== Danio rerio DnaJ (Hsp40) homolog, subfamily A, member 2, like (dnaja2l) ==

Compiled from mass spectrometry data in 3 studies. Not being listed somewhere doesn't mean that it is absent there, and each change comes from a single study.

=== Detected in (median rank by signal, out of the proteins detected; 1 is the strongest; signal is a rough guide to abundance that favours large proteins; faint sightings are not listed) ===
larval trunk; #1400 of 5700 (1 study)
ventricle; #1900 of 5000 (1 study)
atrium; #2300 of 5300 (1 study)
embryo; #3000 of 7700 (1 study)